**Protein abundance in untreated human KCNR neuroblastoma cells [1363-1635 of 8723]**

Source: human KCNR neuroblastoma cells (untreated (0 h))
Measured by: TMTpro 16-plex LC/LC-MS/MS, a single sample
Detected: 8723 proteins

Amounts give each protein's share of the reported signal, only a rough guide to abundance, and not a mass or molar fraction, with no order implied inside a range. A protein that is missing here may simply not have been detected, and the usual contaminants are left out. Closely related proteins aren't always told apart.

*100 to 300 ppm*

| gene name | protein name |
| --- | --- |
| ABCD3 | ATP-binding cassette sub-family D member 3 |
| ACSL1 | Long-chain-fatty-acid--CoA ligase 1 |
| ACTN2 | Alpha-actinin-2 |
| AP1M1 | AP-1 complex subunit mu-1 |
| ARFIP2 | Arfaptin-2 |
| ATP5PB | ATP synthase peripheral stalk subunit b, mitochondrial |
| B4E132 | cDNA FLJ53122, highly similar to ATP-dependent RNA helicase DDX3Y |
| CAB39L | Calcium-binding protein 39-like |
| CAMK4 | Calcium/calmodulin-dependent protein kinase type IV |
| CAMSAP2 | Calmodulin-regulated spectrin-associated protein 2 |
| CARHSP1 | Calcium-regulated heat-stable protein 1 |
| CCDC6 | Coiled-coil domain-containing protein 6 |
| CCDC86 | Coiled-coil domain-containing protein 86 |
| CDK11A | Cyclin-dependent kinase 11A |
| CDK11B | Cyclin-dependent kinase 11B |
| CELF1 | CUGBP Elav-like family member 1 |
| CHMP5 | Charged multivesicular body protein 5 |
| CIRBP | Cold-inducible RNA-binding protein |
| CLASP2 | CLIP-associating protein 2 |
| CNTN1 | Contactin-1 |
| COPB2 | Coatomer subunit beta' |
| COPS4 | COP9 signalosome complex subunit 4 |
| COX2 | Cytochrome c oxidase subunit 2 |
| COX7C | Cytochrome c oxidase subunit 7C, mitochondrial |
| CPEB2 | Cytoplasmic polyadenylation element-binding protein 2 |
| CPNE1 | Copine-1 |
| CREB1 | Cyclic AMP-responsive element-binding protein 1 |
| CRYZ | Quinone oxidoreductase |
| CTNNA2 | Catenin alpha-2 |
| DDAH1 | N(G),N(G)-dimethylarginine dimethylaminohydrolase 1 |
| DDAH2 | Putative hydrolase DDAH2 |
| DLAT | Dihydrolipoyllysine-residue acetyltransferase component of pyruvate dehydrogenase complex, mitochondrial |
| DNAJC13 | DnaJ homolog subfamily C member 13 |
| DYNC1I2 | Cytoplasmic dynein 1 intermediate chain 2 |
| EDC4 | Enhancer of mRNA-decapping protein 4 |
| EIF2B2 | Translation initiation factor eIF2B subunit beta |
| ELOA | Elongin-A |
| EMC1 | ER membrane protein complex subunit 1 |
| ERLIN2 | Erlin-2 |
| EXOSC7 | Exosome complex component RRP42 |
| FKBP2 | Peptidyl-prolyl cis-trans isomerase FKBP2 |
| GPD1L | Glycerol-3-phosphate dehydrogenase 1-like protein |
| GPSM1 | G-protein-signaling modulator 1 |
| GRPEL1 | GrpE protein homolog 1, mitochondrial |
| HMGN3 | High mobility group nucleosome-binding domain-containing protein 3 |
| HP1BP3 | Heterochromatin protein 1-binding protein 3 |
| HSPB1 | Heat shock protein beta-1 |
| IGF2BP2 | Insulin-like growth factor 2 mRNA-binding protein 2 |
| KDM1A | Lysine-specific histone demethylase 1A |
| KDM1A_23346002_881aa |  |
| KIF1A | Kinesin-like protein KIF1A |
| L1CAM | Neural cell adhesion molecule L1 |
| LSM14B | Protein LSM14 homolog B |
| MAD1L1 | Mitotic spindle assembly checkpoint protein MAD1 |
| MAD2L1 | Mitotic spindle assembly checkpoint protein MAD2A |
| MAP1S | Microtubule-associated protein 1S |
| MAPK3 | Mitogen-activated protein kinase 3 |
| MAPT | Microtubule-associated protein tau |
| MARK2 | Serine/threonine-protein kinase MARK2 |
| MDC1 | Mediator of DNA damage checkpoint protein 1 |
| MGEA5_103577868_946aa |  |
| MGME1 | Mitochondrial genome maintenance exonuclease 1 |
| MICOS13 | MICOS complex subunit MIC13 |
| MRPL53 | Large ribosomal subunit protein mL53 |
| MRPS16 | Small ribosomal subunit protein bS16m |
| MRPS22 | Small ribosomal subunit protein mS22 |
| MRPS31 | Small ribosomal subunit protein mS31 |
| MRPS35 | Small ribosomal subunit protein mS35 |
| MTAP | S-methyl-5'-thioadenosine phosphorylase |
| MTX3 | Metaxin-3 |
| MYL9 | Myosin regulatory light polypeptide 9 |
| NACA | Nascent polypeptide-associated complex subunit alpha, muscle-specific form |
| NCOR1 | Nuclear receptor corepressor 1 |
| NDUFA7 | NADH dehydrogenase [ubiquinone] 1 alpha subcomplex subunit 7 |
| NOC2L | Nucleolar complex protein 2 homolog |
| NOC3L | Nucleolar complex protein 3 homolog |
| NOP53 | Ribosome biogenesis protein NOP53 |
| NUP214 | Nucleoporin 214kDa, isoform CRA_b |
| NUP98 | Nuclear pore complex protein Nup98-Nup96 |
| OGA | Protein O-GlcNAcase |
| P4HA1 | Prolyl 4-hydroxylase subunit alpha-1 |
| PABPC5 | Polyadenylate-binding protein 5 |
| PALM2AKAP2 | PALM2-AKAP2 fusion protein |
| PPIL1 | Peptidyl-prolyl cis-trans isomerase-like 1 |
| PPP1R10 | Serine/threonine-protein phosphatase 1 regulatory subunit 10 |
| PPP1R12A | Protein phosphatase 1 regulatory subunit 12A |
| PPT1 | Palmitoyl-protein thioesterase 1 |
| PSMB3 | Proteasome subunit beta type-3 |
| Q7Z4R6 | Prothymosin alpha |
| RAB35 | Ras-related protein Rab-35 |
| RBM22 | Pre-mRNA-splicing factor RBM22 |
| RCN2 | Reticulocalbin-2 |
| REXO4 | RNA exonuclease 4 |
| RNASEH2A | Ribonuclease H2 subunit A |
| ROCK1 | Rho-associated protein kinase 1 |
| ROCK2 | Rho-associated protein kinase 2 |
| RPL35 | Large ribosomal subunit protein uL29 |
| RPL36A | Large ribosomal subunit protein eL42 |
| RPN2 | Dolichyl-diphosphooligosaccharide--protein glycosyltransferase subunit 2 |
| RPRD1A | Regulation of nuclear pre-mRNA domain-containing protein 1A |
| SAR1A | Small COPII coat GTPase SAR1A |
| SCP2 | Sterol carrier protein 2 |
| SEC61A1 | Protein transport protein Sec61 subunit alpha isoform 1 |
| SEPTIN5 | Septin-5 |
| SFXN3 | Sideroflexin-3 |
| SH3PXD2B | SH3 and PX domain-containing protein 2B |
| SLC9B2 | Sodium/hydrogen exchanger 9B2 |
| SLK | STE20-like serine/threonine-protein kinase |
| SRBD1 | S1 RNA-binding domain-containing protein 1 |
| ST13 | Hsc70-interacting protein |
| SUMO1 | Small ubiquitin-related modifier 1 |
| SURF6 | Surfeit locus protein 6 |
| TARS2 | Threonine--tRNA ligase, mitochondrial |
| TCF4 | Transcription factor 4 |
| TM9SF3 | Transmembrane 9 superfamily member 3 |
| TMOD1 | Tropomodulin-1 |
| TP53I3 | Quinone oxidoreductase PIG3 |
| TRA2A | Transformer-2 protein homolog alpha |
| UCHL5 | Ubiquitin carboxyl-terminal hydrolase isozyme L5 |
| USP36 | Ubiquitin carboxyl-terminal hydrolase 36 |
| USP9X | Ubiquitin carboxyl-terminal hydrolase 9X |
| USP9Y | Ubiquitin carboxyl-terminal hydrolase 9Y |
| VAPB | Vesicle-associated membrane protein-associated protein B/C |
| VBP1 | Prefoldin subunit 3 |
| WDR36 | WD repeat-containing protein 36 |
| WDR43 | WD repeat-containing protein 43 |
| XPO5 | Exportin-5 |

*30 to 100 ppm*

| symbol | name |
| --- | --- |
| AATF | Protein AATF |
| ACACA | Acetyl-CoA carboxylase 1 |
| AHCYL1 | S-adenosylhomocysteine hydrolase-like protein 1 |
| AHCYL2 | Adenosylhomocysteinase 3 |
| AKAP12 | A-kinase anchor protein 12 |
| ALDH5A1 | Succinate-semialdehyde dehydrogenase, mitochondrial |
| ALKBH5 | RNA demethylase ALKBH5 |
| AMPD2 | AMP deaminase 2 |
| AP1G1 | AP-1 complex subunit gamma-1 |
| APMAP | Adipocyte plasma membrane-associated protein |
| ARHGEF7 | Rho guanine nucleotide exchange factor 7 |
| B4E0D5 | cDNA FLJ54218, highly similar to Acidic leucine-rich nuclear phosphoprotein 32 family member E |
| B7Z6M0 | Peptidylprolyl isomerase |
| CAPNS1 | Calpain small subunit 1 |
| CBFB | Core-binding factor subunit beta |
| CCDC91 | Coiled-coil domain-containing protein 91 |
| CDC73 | Parafibromin |
| CGGBP1 | CGG triplet repeat-binding protein 1 |
| CHAF1A | Chromatin assembly factor 1 subunit A |
| CNP | 2',3'-cyclic-nucleotide 3'-phosphodiesterase |
| COPZ1 | Coatomer subunit zeta-1 |
| CTNNBL1 | Beta-catenin-like protein 1 |
| CUTC | Copper homeostasis protein cutC homolog |
| CUX1 | Homeobox protein cut-like 1 |
| CYB5R3 | NADH-cytochrome b5 reductase 3 |
| DCTN3 | Dynactin subunit 3 |
| DDX20 | Probable ATP-dependent RNA helicase DDX20 |
| DDX41 | Probable ATP-dependent RNA helicase DDX41 |
| DLG1 | Disks large homolog 1 |
| DNAJC11 | DnaJ homolog subfamily C member 11 |
| DNAJC19 | Mitochondrial import inner membrane translocase subunit TIM14 |
| DNAJC9 | DnaJ homolog subfamily C member 9 |
| ECI1 | Enoyl-CoA delta isomerase 1, mitochondrial |
| EDARADD | 2-phospho-D-glycerate hydro-lyase |
| EIF3F | Eukaryotic translation initiation factor 3 subunit F |
| EIF4G2 | Eukaryotic translation initiation factor 4 gamma 2 |
| ERGIC3 | Endoplasmic reticulum-Golgi intermediate compartment protein 3 |
| EXOC4 | Exocyst complex component 4 |
| FAF2 | FAS-associated factor 2 |
| FKBP8 | Peptidyl-prolyl cis-trans isomerase FKBP8 |
| GAA | Lysosomal alpha-glucosidase |
| GEMIN4 | Gem-associated protein 4 |
| GK | Glycerol kinase |
| GLRX3 | Glutaredoxin-3 |
| GMFB | Glia maturation factor beta |
| GNA11 | Guanine nucleotide-binding protein subunit alpha-11 |
| GNL2 | Nucleolar GTP-binding protein 2 |
| GNPDA1 | Glucosamine-6-phosphate deaminase 1 |
| GOLM1 | Golgi membrane protein 1 |
| GRIPAP1 | GRIP1-associated protein 1 |
| GSPT1 | Eukaryotic peptide chain release factor GTP-binding subunit ERF3A |
| HGS | Hepatocyte growth factor-regulated tyrosine kinase substrate |
| HIP1 | Huntingtin-interacting protein 1 |
| HPCAL1 | Hippocalcin-like protein 1 |
| IPO4 | Importin-4 |
| IQGAP1 | Ras GTPase-activating-like protein IQGAP1 |
| ITGA1 | Integrin alpha-1 |
| JAKMIP1 | Janus kinase and microtubule-interacting protein 1 |
| KCTD12 | BTB/POZ domain-containing protein KCTD12 |
| KIAA0415 | KIAA0415 gene product |
| KIF3C | Kinesin-like protein KIF3C |
| KLC2 | Kinesin light chain 2 |
| LARP7 | La-related protein 7 |
| LSM8 | U6 snRNA-associated Sm-like protein LSm8 |
| LUC7L | Putative RNA-binding protein Luc7-like 1 |
| LUC7L3 | Luc7-like protein 3 |
| MAGOHB | Protein mago nashi homolog 2 |
| ME2 | NAD-dependent malic enzyme, mitochondrial |
| MRPL37 | Large ribosomal subunit protein mL37 |
| MRPS34 | Small ribosomal subunit protein mS34 |
| MTPAP | Poly(A) RNA polymerase, mitochondrial |
| NAA50 | N-alpha-acetyltransferase 50 |
| ORC5 | Origin recognition complex subunit 5 |
| OTUD6B | Deubiquitinase OTUD6B |
| OXSR1 | Serine/threonine-protein kinase OSR1 |
| PAF1 | RNA polymerase II-associated factor 1 homolog |
| PAIP1 | Polyadenylate-binding protein-interacting protein 1 |
| PC | Pyruvate carboxylase, mitochondrial |
| PCGF2 | Polycomb group RING finger protein 2 |
| PCK2 | Phosphoenolpyruvate carboxykinase [GTP], mitochondrial |
| PDCD5 | Programmed cell death protein 5 |
| PDCL3 | Phosducin-like protein 3 |
| PDE4B | 3',5'-cyclic-AMP phosphodiesterase 4B |
| PGM3 | Phosphoacetylglucosamine mutase |
| PHIP | PH-interacting protein |
| PHOX2A | Paired mesoderm homeobox protein 2A |
| PHOX2B | Paired mesoderm homeobox protein 2B |
| PINX1 | PIN2/TERF1-interacting telomerase inhibitor 1 |
| PIP4K2B | Phosphatidylinositol 5-phosphate 4-kinase type-2 beta |
| POLR2B | DNA-directed RNA polymerase II subunit RPB2 |
| PPIH | Peptidyl-prolyl cis-trans isomerase H |
| PPIP5K2 | Inositol hexakisphosphate and diphosphoinositol-pentakisphosphate kinase 2 |
| PRPSAP2 | Phosphoribosyl pyrophosphate synthase-associated protein 2 |
| PRXL2A | Peroxiredoxin-like 2A |
| PTBP3 | Polypyrimidine tract-binding protein 3 |
| PUS1 | Pseudouridylate synthase 1 homolog |
| PWP2 | Periodic tryptophan protein 2 homolog |
| Q9NXW1 | BJ-HCC-24 tumor antigen |
| RAB15 | Ras-related protein Rab-15 |
| RAB8B | Ras-related protein Rab-8B |
| RALYL | RNA-binding Raly-like protein |
| RAP1A | Ras-related protein Rap-1A |
| RAP1B | Ras-related protein Rap-1b |
| RBBP5 | Retinoblastoma-binding protein 5 |
| RBM10 | RNA-binding protein 10 |
| RBM10_47004691_1036aa |  |
| RBM15 | RNA-binding protein 15 |
| RBM17 | Splicing factor 45 |
| RBM28 | RNA-binding protein 28 |
| RBM4 | RNA-binding protein 4 |
| RFC1 | Replication factor C subunit 1 |
| RGPD3 | RanBP2-like and GRIP domain-containing protein 3 |
| RGPD5 | RANBP2-like and GRIP domain-containing protein 5/6 |
| RPA1 | Replication protein A 70 kDa DNA-binding subunit |
| RPL36AL | Ribosomal protein eL42-like |
| RRM1 | Ribonucleoside-diphosphate reductase large subunit |
| SACM1L | Phosphatidylinositol-3-phosphatase SAC1 |
| SACS | Sacsin |
| SEC16A | Protein transport protein Sec16A |
| SEC61B | Protein transport protein Sec61 subunit beta |
| SKIC2 | Superkiller complex protein 2 |
| STK26 | Serine/threonine-protein kinase 26 |
| STRAP | Serine-threonine kinase receptor-associated protein |
| SUCLG1 | Succinate--CoA ligase [ADP/GDP-forming] subunit alpha, mitochondrial |
| SYNJ2BP | Synaptojanin-2-binding protein |
| SYNPO2 | Synaptopodin-2 |
| TBC1D5 | TBC1 domain family member 5 |
| TCEAL3 | Transcription elongation factor A protein-like 3 |
| TCEAL5 | Transcription elongation factor A protein-like 5 |
| TFG | Protein TFG |
| TFG_100432517_400aa |  |
| TIGAR | Fructose-2,6-bisphosphatase TIGAR |
| TIMM9 | Mitochondrial import inner membrane translocase subunit Tim9 |
| TMA7 | Translation machinery-associated protein 7 |
| TOMM20 | Mitochondrial import receptor subunit TOM20 homolog |
| TPX2 | Targeting protein for Xklp2 |
| TXLNG | Gamma-taxilin |
| TXNL4A | Thioredoxin-like protein 4A |
| URI1 | Unconventional prefoldin RPB5 interactor 1 |
| USO1 | General vesicular transport factor p115 |
| UTP18 | U3 small nucleolar RNA-associated protein 18 homolog |
| WIZ | Protein Wiz |
| WNK1 | Serine/threonine-protein kinase WNK1 |
| ZFR | Zinc finger RNA-binding protein |
| ZMPSTE24 | CAAX prenyl protease 1 homolog |
| ZRANB2 | Zinc finger Ran-binding domain-containing protein 2 |